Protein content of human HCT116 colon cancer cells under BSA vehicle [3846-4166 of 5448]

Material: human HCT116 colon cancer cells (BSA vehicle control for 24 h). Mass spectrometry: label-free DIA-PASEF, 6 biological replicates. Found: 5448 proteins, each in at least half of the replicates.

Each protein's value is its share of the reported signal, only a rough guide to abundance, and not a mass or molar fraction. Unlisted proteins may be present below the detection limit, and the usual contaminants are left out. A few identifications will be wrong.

Inositol 1,4,5-trisphosphate-gated calcium channel ITPR2 (ITPR2)	22 ppm, detected in 5 of 6
Vacuolar protein sorting-associated protein 11 homolog (VPS11)	22 ppm
Mediator of RNA polymerase II transcription subunit 6 (MED6)	22 ppm, detected in 5 of 6
DNA oxidative demethylase ALKBH2 (ALKBH2)	22 ppm
RING-type E3 ubiquitin-protein ligase PPIL2 (PPIL2)	22 ppm
D-2-hydroxyglutarate dehydrogenase, mitochondrial (D2HGDH)	22 ppm
Putative hydrolase DDAH2 (DDAH2)	22 ppm, detected in 5 of 6
Suppressor of cytokine signaling 6 (SOCS6)	22 ppm, detected in 5 of 6
DnaJ homolog subfamily C member 1 (DNAJC1)	22 ppm
Synaptogyrin-1 (SYNGR1)	22 ppm
Erythroid differentiation-related factor 1 (EDRF1)	22 ppm
Armadillo repeat-containing protein 8 (ARMC8)	22 ppm
Type-1 angiotensin II receptor-associated protein (AGTRAP)	22 ppm
Bis(monoacylglycero)phosphate synthase CLN5 (CLN5)	22 ppm
Integrator complex subunit 8 (INTS8)	22 ppm
Histone deacetylase complex subunit SAP18 (SAP18)	22 ppm
Arf-GAP with GTPase, ANK repeat and PH domain-containing protein 3 (AGAP3)	22 ppm
Vacuolar protein sorting-associated protein 51 homolog (VPS51)	22 ppm
Myosin phosphatase Rho-interacting protein (MPRIP)	22 ppm
Zinc finger C3HC-type protein 1 (ZC3HC1)	22 ppm
NAD kinase 2, mitochondrial (NADK2)	22 ppm
Chromatin assembly factor 1 subunit A (CHAF1A)	22 ppm
DNA-directed RNA polymerase I subunit RPA43 (POLR1F)	22 ppm
Katanin p60 ATPase-containing subunit A1 (KATNA1)	22 ppm
Tudor-interacting repair regulator protein (NUDT16L1)	22 ppm
Vang-like protein 1 (VANGL1)	22 ppm
Kelch-like protein 42 (KLHL42)	22 ppm
ADP-ribose glycohydrolase OARD1 (OARD1)	22 ppm
SWI/SNF-related matrix-associated actin-dependent regulator of chromatin subfamily A containing DEAD/H box 1 (SMARCAD1)	22 ppm
U6 snRNA-associated Sm-like protein LSm2 (LSM2)	22 ppm
Phospholipid scramblase 1 (PLSCR1)	22 ppm
WAS/WASL-interacting protein family member 2 (WIPF2)	22 ppm
Protein bicaudal D homolog 2 (BICD2)	22 ppm
Phospholipase DDHD1 (DDHD1)	22 ppm
Ubiquitin carboxyl-terminal hydrolase 38 (USP38)	22 ppm, detected in 4 of 6
Protein PRRC2B (PRRC2B)	22 ppm
Xaa-Arg dipeptidase (PM20D2)	22 ppm
E3 ubiquitin-protein ligase UHRF2 (UHRF2)	22 ppm
Glutamate-rich protein 1 (ERICH1)	22 ppm, detected in 5 of 6
ADP-ribose pyrophosphatase, mitochondrial (NUDT9)	22 ppm
Calcium-binding and coiled-coil domain-containing protein 2 (CALCOCO2)	22 ppm
ATPase family AAA domain-containing protein 2 (ATAD2)	22 ppm
COMM domain-containing protein 10 (COMMD10)	22 ppm
Acyl-CoA-binding domain-containing protein 5 (ACBD5)	22 ppm
Vesicle transport through interaction with t-SNAREs homolog 1B (VTI1B)	22 ppm, detected in 5 of 6
Propionyl-CoA carboxylase beta chain, mitochondrial (PCCB)	22 ppm
Protein SCAF11 (SCAF11)	22 ppm
Elongin-A (ELOA)	22 ppm, detected in 5 of 6
Mitochondrial peptide methionine sulfoxide reductase (MSRA)	22 ppm
Secernin-2 (SCRN2)	22 ppm
Caveolae-associated protein 3 (CAVIN3)	22 ppm
Large ribosomal subunit protein uL2m (MRPL2)	22 ppm
Transmembrane protein 87A (TMEM87A)	22 ppm
Phosphatidylinositol-3,5-bisphosphate 3-phosphatase MTMR2 (MTMR2)	22 ppm
Golgin subfamily A member 4 (GOLGA4)	22 ppm
Galectin-7 (LGALS7)	22 ppm, detected in 3 of 6
Pericentrin (PCNT)	22 ppm, detected in 5 of 6
Complement C3 (C3)	22 ppm
Eukaryotic translation initiation factor 4 gamma 3 (EIF4G3)	22 ppm
THO complex subunit 7 (THOC7)	22 ppm
Receptor-interacting serine/threonine-protein kinase 1 (RIPK1)	22 ppm
LYR motif-containing protein 4 (LYRM4)	22 ppm
DDB1- and CUL4-associated factor 16 (DCAF16)	22 ppm
Calcium/calmodulin-dependent protein kinase type II subunit gamma (CAMK2G)	22 ppm
Protein kinase C iota type (PRKCI)	22 ppm
Beta-galactosidase-1-like protein 2 (GLB1L2)	22 ppm, detected in 5 of 6
Acylphosphatase-1 (ACYP1)	22 ppm
MAP7 domain-containing protein 3 (MAP7D3)	22 ppm
Ras-responsive element-binding protein 1 (RREB1)	22 ppm, detected in 5 of 6
Dual specificity mitogen-activated protein kinase kinase 7 (MAP2K7)	22 ppm
CREB-binding protein (CREBBP)	21 ppm
CCR4-NOT transcription complex subunit 11 (CNOT11)	21 ppm
U8 snoRNA-decapping enzyme (NUDT16)	21 ppm
Osteoclast-stimulating factor 1 (OSTF1)	21 ppm
Protein PML (PML)	21 ppm
BOS complex subunit NOMO3 (NOMO3/NOMO2)	21 ppm
Protein XRP2 (RP2)	21 ppm
Huntingtin-interacting protein 1 (HIP1)	21 ppm
R3H and coiled-coil domain-containing protein 1 (R3HCC1)	21 ppm
Phagosome assembly factor 1 (PHAF1)	21 ppm, detected in 5 of 6
Myc box-dependent-interacting protein 1 (BIN1)	21 ppm
DNA polymerase subunit gamma-1 (POLG)	21 ppm
SUN domain-containing protein 1 (SUN1)	21 ppm
Coiled-coil domain-containing protein 93 (CCDC93)	21 ppm
Ubiquitin-conjugating enzyme E2 Q1 (UBE2Q1)	21 ppm
SWI/SNF-related matrix-associated actin-dependent regulator of chromatin subfamily A member 2 (SMARCA2)	21 ppm, detected in 5 of 6
Cell division control protein 45 homolog (CDC45)	21 ppm
EGF domain-specific O-linked N-acetylglucosamine transferase (EOGT)	21 ppm
General transcription and DNA repair factor IIH helicase subunit XPD (ERCC2)	21 ppm
Syntaxin-8 (STX8)	21 ppm
Transmembrane protein 237 (TMEM237)	21 ppm, detected in 5 of 6
Sperm-associated antigen 5 (SPAG5)	21 ppm
Muskelin (MKLN1)	21 ppm
6-phosphofructo-2-kinase/fructose-2,6-bisphosphatase 3 (PFKFB3)	21 ppm
Non-structural maintenance of chromosomes element 3 homolog (NSMCE3)	21 ppm
Histone-lysine N-methyltransferase EHMT1 (EHMT1)	21 ppm
Disks large-associated protein 4 (DLGAP4)	21 ppm
Tumor necrosis factor receptor superfamily member 10A (TNFRSF10A)	21 ppm
Uncharacterized protein CXorf38 (CXorf38)	21 ppm
E3 ubiquitin-protein ligase RNF25 (RNF25)	21 ppm
PIN2/TERF1-interacting telomerase inhibitor 1 (PINX1)	21 ppm
Reticulon-4 receptor-like 2 (RTN4RL2)	21 ppm
DNA replication complex GINS protein SLD5 (GINS4)	21 ppm
Dolichyl pyrophosphate Man9GlcNAc2 alpha-1,3-glucosyltransferase (ALG6)	21 ppm
Sodium-dependent phosphate transporter 1 (SLC20A1)	21 ppm
Transmembrane protein 59 (TMEM59)	21 ppm, detected in 5 of 6
Protein YIPF5 (YIPF5)	21 ppm
COMM domain-containing protein 3 (COMMD3)	21 ppm
Soluble calcium-activated nucleotidase 1 (CANT1)	21 ppm
Conserved oligomeric Golgi complex subunit 5 (COG5)	21 ppm
Non-structural maintenance of chromosomes element 1 homolog (NSMCE1)	21 ppm
Bifunctional polynucleotide phosphatase/kinase (PNKP)	21 ppm
Enoyl-[acyl-carrier-protein] reductase, mitochondrial (MECR)	21 ppm
Glutamine and serine-rich protein 1 (QSER1)	21 ppm
Ubiquinone biosynthesis protein COQ9, mitochondrial (COQ9)	21 ppm, detected in 5 of 6
Protein unc-93 homolog B1 (UNC93B1)	21 ppm
Arf-GAP with coiled-coil, ANK repeat and PH domain-containing protein 2 (ACAP2)	21 ppm
Mitochondrial chaperone BCS1 (BCS1L)	21 ppm
Dystonin (DST)	21 ppm
Amyloid-beta precursor protein (APP)	21 ppm
N-alpha-acetyltransferase 20 (NAA20)	21 ppm
Anion exchange protein 2 (SLC4A2)	21 ppm
Adenosine 5'-monophosphoramidase HINT3 (HINT3)	21 ppm, detected in 5 of 6
POU domain, class 2, transcription factor 1 (POU2F1)	21 ppm
Succinate-semialdehyde dehydrogenase, mitochondrial (ALDH5A1)	21 ppm
RAC-beta serine/threonine-protein kinase (AKT2)	21 ppm
Protein VAC14 homolog (VAC14)	21 ppm
Epsin-1 (EPN1)	21 ppm
Endonuclease 8-like 2 (NEIL2)	21 ppm
Hypoxia-inducible factor 1-alpha inhibitor (HIF1AN)	21 ppm
ATPase family gene 2 protein homolog B (AFG2B)	21 ppm
Serine/threonine-protein kinase 38 (STK38)	21 ppm
Mothers against decapentaplegic homolog 4 (SMAD4)	21 ppm
Protein transport protein Sec16A (SEC16A)	21 ppm
Ras-related protein Rab-23 (RAB23)	21 ppm
Kinesin-like protein KIF20B (KIF20B)	21 ppm
Protein argonaute-1 (AGO1)	21 ppm, detected in 5 of 6
2-amino-3-ketobutyrate coenzyme A ligase, mitochondrial (GCAT)	21 ppm
Rho GTPase-activating protein 4 (ARHGAP4)	21 ppm
Sialate O-acetylesterase (SIAE)	21 ppm
Golgi-associated plant pathogenesis-related protein 1 (GLIPR2)	21 ppm
Transcriptional adapter 1 (TADA1)	21 ppm, detected in 5 of 6
DNA polymerase delta subunit 3 (POLD3)	21 ppm
Lethal(2) giant larvae protein homolog 1 (LLGL1)	21 ppm
TRAF2 and NCK-interacting protein kinase (TNIK)	21 ppm
Regulation of nuclear pre-mRNA domain-containing protein 2 (RPRD2)	21 ppm
tRNA endonuclease ANKZF1 (ANKZF1)	21 ppm
EEF1A lysine methyltransferase 4 (EEF1AKMT4)	21 ppm
Signal peptidase complex catalytic subunit SEC11C (SEC11C)	21 ppm
Homeobox protein cut-like 1 (CUX1)	20 ppm
NCK-interacting protein with SH3 domain (NCKIPSD)	20 ppm
COMM domain-containing protein 8 (COMMD8)	20 ppm
Phenylalanine--tRNA ligase, mitochondrial (FARS2)	20 ppm, detected in 5 of 6
18S rRNA aminocarboxypropyltransferase (TSR3)	20 ppm
Diacylglycerol O-acyltransferase 1 (DGAT1)	20 ppm
Nesprin-2 (SYNE2)	20 ppm, detected in 5 of 6
Mitochondrial import inner membrane translocase subunit TIM14 (DNAJC19)	20 ppm
Cytohesin-1 (CYTH1)	20 ppm
Glutamine amidotransferase-like class 1 domain-containing protein 1 (GATD1)	20 ppm, detected in 5 of 6
Pseudouridine-5'-phosphatase (PUDP)	20 ppm
Poly(ADP-ribose) glycohydrolase (PARG)	20 ppm
Kinesin-like protein KIF18A (KIF18A)	20 ppm
CXXC motif containing zinc binding protein (CZIB)	20 ppm
Adenosine deaminase (ADA)	20 ppm
E3 ubiquitin-protein ligase TRIM65 (TRIM65)	20 ppm
Rab5 GDP/GTP exchange factor (RABGEF1)	20 ppm
Germinal-center associated nuclear protein (MCM3AP)	20 ppm
Probable ATP-dependent RNA helicase DDX28 (DDX28)	20 ppm
Mitochondrial fission factor (MFF)	20 ppm
NEDD8 ultimate buster 1 (NUB1)	20 ppm
Kelch repeat and BTB domain-containing protein 6 (KBTBD6)	20 ppm
Small integral membrane protein 12 (SMIM12)	20 ppm
Methylthioribose-1-phosphate isomerase (MRI1)	20 ppm
Myeloid differentiation primary response protein MyD88 (MYD88)	20 ppm
Nucleolar protein 3 (NOL3)	20 ppm
Spermatogenesis-defective protein 39 homolog (VIPAS39)	20 ppm
Mitogen-activated protein kinase 8 (MAPK8)	20 ppm
Long-chain fatty acid transport protein 6 (SLC27A6)	20 ppm
E3 ubiquitin-protein ligase RNF31 (RNF31)	20 ppm
Serine/threonine-protein kinase tousled-like 2 (TLK2)	20 ppm
Casein kinase I isoform gamma-1 (CSNK1G1)	20 ppm
Suppressor APC domain-containing protein 2 (SAPCD2)	20 ppm
Selenoprotein N (SELENON)	20 ppm
Choline transporter-like protein 1 (SLC44A1)	20 ppm
Centrin-3 (CETN3)	20 ppm
Oxysterol-binding protein-related protein 6 (OSBPL6)	20 ppm
FHF complex subunit HOOK interacting protein 2A (FHIP2A)	20 ppm
NF-X1-type zinc finger protein NFXL1 (NFXL1)	20 ppm
Protein adenylyltransferase SelO, mitochondrial (SELENOO)	20 ppm
Male-enhanced antigen 1 (MEA1)	20 ppm
Forkhead box protein J3 (FOXJ3)	20 ppm
Tonsoku-like protein (TONSL)	20 ppm
tRNA dimethylallyltransferase (TRIT1)	20 ppm
Signal recognition particle 19 kDa protein (SRP19)	20 ppm
4'-phosphopantetheine phosphatase (PANK4)	20 ppm
Mitogen-activated protein kinase kinase kinase kinase 2 (MAP4K2)	20 ppm
Ras-related protein Rab-38 (RAB38)	20 ppm
RAD50-interacting protein 1 (RINT1)	20 ppm
Alpha-catulin (CTNNAL1)	20 ppm
Exosome complex component RRP40 (EXOSC3)	20 ppm
Desmocollin-2 (DSC2)	20 ppm, detected in 5 of 6
Phosphatidylinositol 4-phosphate 3-kinase C2 domain-containing subunit alpha (PIK3C2A)	20 ppm
Zinc-regulated GTPase metalloprotein activator 1A (ZNG1A/ZNG1B)	20 ppm
Unconventional myosin-Id (MYO1D)	20 ppm
TraB domain-containing protein (TRABD)	20 ppm
Vesicle transport protein SFT2C (SFT2D3)	20 ppm
Golgin subfamily A member 2 (GOLGA2)	20 ppm
Activating transcription factor 7-interacting protein 1 (ATF7IP)	20 ppm
Cytochrome c oxidase assembly protein COX16 homolog, mitochondrial (COX16)	20 ppm
ER lumen protein-retaining receptor 3 (KDELR3)	20 ppm
Twinkle mtDNA helicase (TWNK)	20 ppm, detected in 5 of 6
RNA polymerase II-associated protein 1 (RPAP1)	20 ppm
Mediator of RNA polymerase II transcription subunit 20 (MED20)	20 ppm, detected in 5 of 6
Snurportin-1 (SNUPN)	20 ppm
MICOS complex subunit MIC27 (APOOL)	20 ppm
Acetyl-coenzyme A transporter 1 (SLC33A1)	20 ppm
THO complex subunit 5 (THOC5)	20 ppm
Queuine tRNA-ribosyltransferase accessory subunit 2 (QTRT2)	20 ppm
Exonuclease 3'-5' domain-containing protein 2 (EXD2)	20 ppm
Ribonuclease H2 subunit B (RNASEH2B)	20 ppm
SKA complex subunit 1 (SKA1)	20 ppm
S-phase kinase-associated protein 2 (SKP2)	20 ppm
Nonsense-mediated mRNA decay factor SMG9 (SMG9)	19 ppm
Lysosomal alpha-mannosidase (MAN2B1)	19 ppm
Aprataxin (APTX)	19 ppm
Cystatin-C (CST3)	19 ppm
HAUS augmin-like complex subunit 3 (HAUS3)	19 ppm
E1A-binding protein p400 (EP400)	19 ppm
Squalene monooxygenase (SQLE)	19 ppm
Splicing factor Cactin (CACTIN)	19 ppm
Na(+)/H(+) exchange regulatory cofactor NHE-RF2 (NHERF2)	19 ppm
Zinc finger protein 512 (ZNF512)	19 ppm
DnaJ homolog subfamily C member 5 (DNAJC5)	19 ppm
Tensin-4 (TNS4)	19 ppm
Protein mono-ADP-ribosyltransferase PARP14 (PARP14)	19 ppm
Serine/threonine-protein kinase 10 (STK10)	19 ppm
Poly [ADP-ribose] polymerase 2 (PARP2)	19 ppm, detected in 5 of 6
DNA repair protein XRCC3 (XRCC3)	19 ppm
Protein FRA10AC1 (FRA10AC1)	19 ppm
Phosphatidylinositol 4-kinase alpha (PI4KA)	19 ppm
M-phase phosphoprotein 8 (MPHOSPH8)	19 ppm
DnaJ homolog subfamily C member 21 (DNAJC21)	19 ppm
DENN domain-containing protein 10 (DENND10/DENND10P1)	19 ppm
Xylulose kinase (XYLB)	19 ppm
Disks large homolog 3 (DLG3)	19 ppm
Protein archease (ZBTB8OS)	19 ppm, detected in 4 of 6
Equilibrative nucleobase transporter 1 (SLC43A3)	19 ppm
FAST kinase domain-containing protein 5, mitochondrial (FASTKD5)	19 ppm
Mediator of RNA polymerase II transcription subunit 24 (MED24)	19 ppm
Toll-interacting protein (TOLLIP)	19 ppm
Myeloid leukemia factor 2 (MLF2)	19 ppm
ATPase family AAA domain-containing protein 3B (ATAD3B)	19 ppm
MORC family CW-type zinc finger protein 3 (MORC3)	19 ppm
Alpha-1,3-mannosyl-glycoprotein 2-beta-N-acetylglucosaminyltransferase (MGAT1)	19 ppm
Nuclear envelope pore membrane protein POM 121 (POM121)	19 ppm
Protein deacetylase HDAC6 (HDAC6)	19 ppm
Nuclear factor of activated T-cells 5 (NFAT5)	19 ppm
Mitogen-activated protein kinase kinase kinase 20 (MAP3K20)	19 ppm
DNA-directed RNA polymerase III subunit RPC7 (POLR3G)	19 ppm
Biotin--protein ligase (HLCS)	19 ppm, detected in 5 of 6
Bridge-like lipid transfer protein family member 3A (BLTP3A)	19 ppm
Ras-related protein Rab-27A (RAB27A)	19 ppm
Long-chain-fatty-acid--CoA ligase 1 (ACSL1)	19 ppm
Copper chaperone for superoxide dismutase (CCS)	19 ppm
Chromobox protein homolog 8 (CBX8)	19 ppm
cAMP-regulated phosphoprotein 19 (ARPP19)	19 ppm
Protein phosphatase inhibitor 2 (PPP1R2)	19 ppm
Alanine--tRNA ligase, mitochondrial (AARS2)	19 ppm
Elongator complex protein 5 (ELP5)	19 ppm
DNA methyltransferase 1-associated protein 1 (DMAP1)	19 ppm
MRG/MORF4L-binding protein (MRGBP)	19 ppm
HAUS augmin-like complex subunit 6 (HAUS6)	19 ppm
Ectonucleoside triphosphate diphosphohydrolase 6 (ENTPD6)	19 ppm, detected in 5 of 6
GRIP and coiled-coil domain-containing protein 1 (GCC1)	19 ppm
Dephospho-CoA kinase domain-containing protein (DCAKD)	19 ppm
Histone-lysine N-methyltransferase EHMT2 (EHMT2)	19 ppm
UPF0598 protein C8orf82 (C8orf82)	19 ppm
Kinesin-like protein KIF1C (KIF1C)	19 ppm
Ufm1-specific protease 2 (UFSP2)	19 ppm
Mediator of RNA polymerase II transcription subunit 1 (MED1)	19 ppm
Protein cholesin (CHLSN)	19 ppm
Integrator complex subunit 5 (INTS5)	19 ppm
Hydroxymethylglutaryl-CoA lyase, mitochondrial (HMGCL)	19 ppm
Sentrin-specific protease 3 (SENP3)	19 ppm
Cyclin-dependent kinases regulatory subunit 2 (CKS2)	19 ppm, detected in 5 of 6
Choline/ethanolamine transporter FLVCR1 (FLVCR1)	19 ppm
Solute carrier family 25 member 33 (SLC25A33)	19 ppm
NF-kappa-B inhibitor beta (NFKBIB)	19 ppm
Synaptosomal-associated protein 29 (SNAP29)	19 ppm
Alpha-1,6-mannosyl-glycoprotein 2-beta-N-acetylglucosaminyltransferase (MGAT2)	19 ppm
NF-kappa-B inhibitor-interacting Ras-like protein 1 (NKIRAS1)	19 ppm
Pantothenate kinase 2, mitochondrial (PANK2)	19 ppm
40S small subunit processome assembly factor 1 (FSAF1)	19 ppm, detected in 5 of 6
Exocyst complex component 6B (EXOC6B)	19 ppm
Serine/threonine-protein kinase 25 (STK25)	18 ppm
Lysophosphatidylserine lipase ABHD12 (ABHD12)	18 ppm
GPN-loop GTPase 3 (GPN3)	18 ppm
Formin-binding protein 4 (FNBP4)	18 ppm
Chitinase domain-containing protein 1 (CHID1)	18 ppm
Ribosomal RNA-processing protein 7 homolog A (RRP7A)	18 ppm
eIF-2-alpha kinase GCN2 (EIF2AK4)	18 ppm
Protein dpy-30 homolog (DPY30)	18 ppm
GDP-fucose protein O-fucosyltransferase 2 (POFUT2)	18 ppm, detected in 4 of 6
RAF proto-oncogene serine/threonine-protein kinase (RAF1)	18 ppm
BTB/POZ domain-containing protein 2 (BTBD2)	18 ppm
Glycine cleavage system H protein, mitochondrial (GCSH)	18 ppm, detected in 3 of 6
Testis-expressed protein 30 (TEX30)	18 ppm, detected in 5 of 6
NK-tumor recognition protein (NKTR)	18 ppm, detected in 5 of 6
Pre-mRNA-processing factor 39 (PRPF39)	18 ppm
Recombining binding protein suppressor of hairless (RBPJ)	18 ppm
Torsin-4A (TOR4A)	18 ppm
Lysophosphatidylcholine acyltransferase 2 (LPCAT2)	18 ppm
Ran-binding protein 6 (RANBP6)	18 ppm
Centromere protein V (CENPV)	18 ppm
Protein arginine N-methyltransferase 7 (PRMT7)	18 ppm
EEF1A lysine methyltransferase 2 (EEF1AKMT2)	18 ppm
Exocyst complex component 6 (EXOC6)	18 ppm
Mitochondrial protein C2orf69 (C2orf69)	18 ppm
Protein Mis18-beta (OIP5)	18 ppm
Denticleless protein homolog (DTL)	18 ppm
TATA-box-binding protein (TBP)	18 ppm